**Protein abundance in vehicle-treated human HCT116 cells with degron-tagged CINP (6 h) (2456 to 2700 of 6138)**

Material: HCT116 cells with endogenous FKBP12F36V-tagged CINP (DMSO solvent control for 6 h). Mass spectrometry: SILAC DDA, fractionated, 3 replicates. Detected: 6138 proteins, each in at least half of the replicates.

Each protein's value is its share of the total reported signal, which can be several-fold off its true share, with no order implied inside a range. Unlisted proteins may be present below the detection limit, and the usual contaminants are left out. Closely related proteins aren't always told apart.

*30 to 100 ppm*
  AFG2A AFG2 AAA ATPase homolog A
  ALDH4A1 Delta-1-pyrroline-5-carboxylate dehydrogenase, mitochondrial
  AMPD2 AMP deaminase 2
  ANAPC7 Anaphase-promoting complex subunit 7
  ANLN Anillin
  ARF4 ADP-ribosylation factor 4
  ARF6 ADP-ribosylation factor 6
  ARFGAP1 ADP-ribosylation factor GTPase-activating protein 1
  ARHGAP17 Rho GTPase-activating protein 17
  ARHGEF16 Rho guanine nucleotide exchange factor 16
  ARL3 ADP-ribosylation factor-like protein 3
  ARL6IP5 PRA1 family protein 3
  ARPC3 Actin-related protein 2/3 complex subunit 3
  ASRGL1 Isoaspartyl peptidase/L-asparaginase
  ATG4B Cysteine protease ATG4B
  ATP2B1 Plasma membrane calcium-transporting ATPase 1
  ATP6AP1 V-type proton ATPase subunit S1
  ATP6V0A1 V-type proton ATPase 116 kDa subunit a 1
  ATRIP ATR-interacting protein
  BABAM2 BRISC and BRCA1-A complex member 2
  BAZ2A Bromodomain adjacent to zinc finger domain protein 2A
  BNIP1 Vesicle transport protein SEC20
  BOD1L1 Biorientation of chromosomes in cell division protein 1-like 1
  BPHL Serine hydrolase BPHL
  C19orf25 UPF0449 protein C19orf25
  C9orf78 Splicing factor C9orf78
  CBL E3 ubiquitin-protein ligase CBL
  CBX8 Chromobox protein homolog 8
  CCNB1 G2/mitotic-specific cyclin-B1
  CD81 CD81 antigen
  CFL2 Cofilin-2
  CNBP CCHC-type zinc finger nucleic acid binding protein
  CNTNAP2 Contactin-associated protein-like 2
  COA3 Cytochrome c oxidase assembly factor 3 homolog, mitochondrial
  COG5 Conserved oligomeric Golgi complex subunit 5
  COQ9 Ubiquinone biosynthesis protein COQ9, mitochondrial
  COX15 Heme A synthase COX15
  CSPG4 Chondroitin sulfate proteoglycan 4
  CTSC Dipeptidyl peptidase 1
  CUL4A Cullin-4A
  CWC22 Pre-mRNA-splicing factor CWC22 homolog
  CYB5B Cytochrome b5 type B
  CYB5R1 NADH-cytochrome b5 reductase 1
  DBR1 Lariat debranching enzyme
  DCUN1D1 DCN1-like protein 1
  DDX28 Probable ATP-dependent RNA helicase DDX28
  DHX29 ATP-dependent RNA helicase DHX29
  DHX38 Pre-mRNA-splicing factor ATP-dependent RNA helicase PRP16
  DIMT1 Dimethyladenosine transferase
  DNPH1 5-hydroxymethyl-dUMP N-hydrolase
  DOHH Deoxyhypusine hydroxylase
  DPF2 Zinc finger protein ubi-d4
  DPH2 2-(3-amino-3-carboxypropyl)histidine synthase subunit 2
  DUSP23 Dual specificity protein phosphatase 23
  DYNC1LI2 Cytoplasmic dynein 1 light intermediate chain 2
  EHD2 EH domain-containing protein 2
  EIF2B5 Translation initiation factor eIF2B subunit epsilon
  ELOA Elongin-A
  EXOC7 Exocyst complex component 7
  EXOSC2 Exosome complex component RRP4
  FAM114A2 Protein FAM114A2
  FAM91A1 Protein FAM91A1
  FANCI Fanconi anemia group I protein
  FAR1 Fatty acyl-CoA reductase 1
  FHIT Bis(5'-adenosyl)-triphosphatase
  FTL Ferritin light chain
  GAMT Guanidinoacetate N-methyltransferase
  GCAT 2-amino-3-ketobutyrate coenzyme A ligase, mitochondrial
  GEMIN4 Gem-associated protein 4
  GLRX Glutaredoxin-1
  GNA11 Guanine nucleotide-binding protein subunit alpha-11
  GOLGA2 Golgin subfamily A member 2
  GOLM1 Golgi membrane protein 1
  GPATCH4 G patch domain-containing protein 4
  GTF3C2 General transcription factor 3C polypeptide 2
  H0YC42 Tumor protein D52
  HDHD3 Haloacid dehalogenase-like hydrolase domain-containing protein 3
  HEBP2 Heme-binding protein 2
  HELLS Lymphoid-specific helicase
  HIP1 Huntingtin-interacting protein 1
  HMGCL Hydroxymethylglutaryl-CoA lyase, mitochondrial
  HSD17B11 Estradiol 17-beta-dehydrogenase 11
  HSPA12A Heat shock 70 kDa protein 12A
  HSPA13 Heat shock 70 kDa protein 13
  IL18 Interleukin-18
  INTS3 Integrator complex subunit 3
  ISY1 Pre-mRNA-splicing factor ISY1 homolog
  ITGAV Integrin alpha-V
  JUNB Transcription factor JunB
  KIF11 Kinesin-like protein KIF11
  KITLG Kit ligand
  KMT2A Histone-lysine N-methyltransferase 2A
  L2HGDH L-2-hydroxyglutarate dehydrogenase, mitochondrial
  LAMTOR1 Ragulator complex protein LAMTOR1
  LAMTOR5 Ragulator complex protein LAMTOR5
  LANCL1 Glutathione S-transferase LANCL1
  LCLAT1 Lysocardiolipin acyltransferase 1
  LLGL1 Lethal(2) giant larvae protein homolog 1
  LSM14A Protein LSM14 homolog A
  LSM14B Protein LSM14 homolog B
  LYN Tyrosine-protein kinase Lyn
  MAGED2 Melanoma-associated antigen D2
  MAGI1 Membrane-associated guanylate kinase, WW and PDZ domain-containing protein 1
  MAP2K1 Dual specificity mitogen-activated protein kinase kinase 1
  MAP3K20 Mitogen-activated protein kinase kinase kinase 20
  MARCKSL1 MARCKS-related protein
  MBOAT7 Membrane-bound acylglycerophosphatidylinositol O-acyltransferase MBOAT7
  MEPCE 7SK snRNA methylphosphate capping enzyme
  MEX3D RNA-binding protein MEX3D
  MFF Mitochondrial fission factor
  MPI Mannose-6-phosphate isomerase
  MROH1 Maestro heat-like repeat-containing protein family member 1
  MRPL40 Large ribosomal subunit protein mL40
  MRPL41 Large ribosomal subunit protein mL41
  MRPS12 Small ribosomal subunit protein uS12m
  MRPS21 Small ribosomal subunit protein bS21m
  MTIF2 Translation initiation factor IF-2, mitochondrial
  MYL3/MYL1 Myosin light chain 3
  NAB2 NGFI-A-binding protein 2
  NCAPG Condensin complex subunit 3
  NDUFA12 NADH dehydrogenase [ubiquinone] 1 alpha subcomplex subunit 12
  NDUFA7 NADH dehydrogenase [ubiquinone] 1 alpha subcomplex subunit 7
  NDUFAB1 Acyl carrier protein, mitochondrial
  NDUFB6 NADH dehydrogenase [ubiquinone] 1 beta subcomplex subunit 6
  NEDD8 NEDD8 ubiquitin like modifier
  NELFE Negative elongation factor E
  NEMF Ribosome quality control complex subunit NEMF
  NENF Neudesin
  NFU1 NFU1 iron-sulfur cluster scaffold homolog, mitochondrial
  NFYC Nuclear transcription factor Y subunit gamma
  NIT1 Deaminated glutathione amidase
  NLE1 Notchless protein homolog 1
  NMRAL1 NmrA-like family domain-containing protein 1
  NOM1 Nucleolar MIF4G domain-containing protein 1
  NPC1 NPC intracellular cholesterol transporter 1
  NT5C2 Cytosolic purine 5'-nucleotidase
  NUBP2 Cytosolic Fe-S cluster assembly factor NUBP2
  NUDT9 ADP-ribose pyrophosphatase, mitochondrial
  OCLN Occludin
  OTUD4 OTU domain-containing protein 4
  OXA1L Mitochondrial inner membrane protein OXA1L
  OXSM 3-oxoacyl-[acyl-carrier-protein] synthase, mitochondrial
  P3H1 Prolyl 3-hydroxylase 1
  PAIP1 Polyadenylate-binding protein-interacting protein 1
  PARS2 Probable proline--tRNA ligase, mitochondrial
  PARVA Alpha-parvin
  PBRM1 Protein polybromo-1
  PCBD1 Pterin-4-alpha-carbinolamine dehydratase
  PCCB Propionyl-CoA carboxylase beta chain, mitochondrial
  PCYT1A Choline-phosphate cytidylyltransferase A
  PELO Protein pelota homolog
  PHC2 Polyhomeotic-like protein 2
  PHF6 PHD finger protein 6
  PISD Phosphatidylserine decarboxylase proenzyme, mitochondrial
  PITPNA Phosphatidylinositol transfer protein alpha isoform
  PKN2 Serine/threonine-protein kinase N2
  PKP2 Plakophilin-2
  PLCD3 1-phosphatidylinositol 4,5-bisphosphate phosphodiesterase delta-3
  PLCG2 1-phosphatidylinositol 4,5-bisphosphate phosphodiesterase gamma-2
  PLOD3 Multifunctional procollagen lysine hydroxylase and glycosyltransferase LH3
  PM20D2 Xaa-Arg dipeptidase
  PML Protein PML
  POLD1 DNA polymerase delta catalytic subunit
  POM121 Nuclear envelope pore membrane protein POM 121
  PPCS Phosphopantothenate--cysteine ligase
  PPIL3 Peptidyl-prolyl cis-trans isomerase-like 3
  PPP1R18 Phostensin
  PPP2R5E Serine/threonine-protein phosphatase 2A 56 kDa regulatory subunit epsilon isoform
  PPP6R1 Serine/threonine-protein phosphatase 6 regulatory subunit 1
  PPWD1 Peptidylprolyl isomerase domain and WD repeat-containing protein 1
  PRKRA Interferon-inducible double-stranded RNA-dependent protein kinase activator A
  PURA Transcriptional activator protein Pur-alpha
  PYM1 Partner of Y14 and mago
  RAB9A Ras-related protein Rab-9A
  RABGGTA Geranylgeranyl transferase type-2 subunit alpha
  RANBP9 Ran-binding protein 9
  RAP2B Ras-related protein Rap-2b
  RAP2C Ras-related protein Rap-2c
  RB1 Retinoblastoma-associated protein
  RBM19 Probable RNA-binding protein 19
  RBM22 Pre-mRNA-splicing factor RBM22
  RBM33 RNA-binding protein 33
  RCOR1 REST corepressor 1
  RDH11 Retinol dehydrogenase 11
  RER1 Protein RER1
  RHOT2 Mitochondrial Rho GTPase 2
  RIF1 Telomere-associated protein RIF1
  RMDN3 Regulator of microtubule dynamics protein 3
  RNASET2 Ribonuclease T2
  RNF214 RING finger protein 214
  RNGTT mRNA-capping enzyme
  RPIA Ribose-5-phosphate isomerase
  RPL37A Large ribosomal subunit protein eL43
  RPS6KA1 Ribosomal protein S6 kinase alpha-1
  RRAS2 Ras-related protein R-Ras2
  RRM2B Ribonucleoside-diphosphate reductase subunit M2 B
  RSF1 Remodeling and spacing factor 1
  S100A16 Protein S100-A16
  SCAF11 Protein SCAF11
  SCAMP2 Secretory carrier-associated membrane protein 2
  SCARB1 Scavenger receptor class B member 1
  SEC24A Protein transport protein Sec24A
  SEPTIN10 Septin-10
  SFSWAP Splicing factor, suppressor of white-apricot homolog
  SH3PXD2B SH3 and PX domain-containing protein 2B
  SLC25A13 Electrogenic aspartate/glutamate antiporter SLC25A13, mitochondrial
  SLC38A2 Sodium-coupled neutral amino acid symporter 2
  SMC1B Structural maintenance of chromosomes protein 1B
  SNAP23 Synaptosomal-associated protein 23
  SNIP1 Smad nuclear-interacting protein 1
  SNRPD1 Small nuclear ribonucleoprotein Sm D1
  SNX27 Sorting nexin-27
  SPATS2L SPATS2-like protein
  SPINT2 Kunitz-type protease inhibitor 2
  STMN3 Stathmin-3
  STT3B Dolichyl-diphosphooligosaccharide--protein glycosyltransferase subunit STT3B
  STX3 Syntaxin-3
  SUGP1 SURP and G-patch domain-containing protein 1
  TAF4 Transcription initiation factor TFIID subunit 4
  TAF6 Transcription initiation factor TFIID subunit 6
  TGM2 Protein-glutamine gamma-glutamyltransferase 2
  THEM6 Protein THEM6
  THNSL1 Threonine synthase-like 1
  TIGAR Fructose-2,6-bisphosphatase TIGAR
  TMA16 Translation machinery-associated protein 16
  TMED4 Transmembrane emp24 domain-containing protein 4
  TOMM20 Mitochondrial import receptor subunit TOM20 homolog
  TPP1 Tripeptidyl-peptidase 1
  TRA2A Transformer-2 protein homolog alpha
  TTC19 Tetratricopeptide repeat protein 19, mitochondrial
  UBE4A Ubiquitin conjugation factor E4 A
  USP8 Ubiquitin carboxyl-terminal hydrolase 8
  VAMP8 Vesicle-associated membrane protein 8
  VPS28 Vacuolar protein sorting-associated protein 28 homolog
  VTA1 Vacuolar protein sorting-associated protein VTA1 homolog
  WAC WW domain-containing adapter protein with coiled-coil
  WDFY3 WD repeat and FYVE domain-containing protein 3
  WDHD1 WD repeat and HMG-box DNA-binding protein 1
  WDR5 WD repeat-containing protein 5
  XPNPEP3 Xaa-Pro aminopeptidase 3
  ZC3H13 Zinc finger CCCH domain-containing protein 13
  ZC3HAV1 Zinc finger CCCH-type antiviral protein 1
  ZCCHC8 Zinc finger CCHC domain-containing protein 8
  ZNF512 Zinc finger protein 512
  ZPR1 Zinc finger protein ZPR1